Leishmania donovani LDBPK_366880 Uncharacterized protein

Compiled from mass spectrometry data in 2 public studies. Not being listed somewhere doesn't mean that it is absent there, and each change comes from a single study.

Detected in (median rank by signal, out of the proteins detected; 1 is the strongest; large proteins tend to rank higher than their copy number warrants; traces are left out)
- cultured cells [no. 2900 of 5800 (2 studies, 2500 to 3200)]

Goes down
- 24 h putrescine starvation vs putrescine-supplemented 0 h — Leishmania donovani ornithine decarboxylase deletion (del-odc) promastigotes — 1.3-fold (n=3)
- 48 h putrescine starvation vs putrescine-supplemented 0 h — Leishmania donovani ornithine decarboxylase deletion (del-odc) promastigotes — 1.6-fold (n=3)
- 48 h spermidine starvation vs spermidine-supplemented 0 h — Leishmania donovani spermidine synthase deletion (del-spdsyn) promastigotes — 1.4-fold (n=3)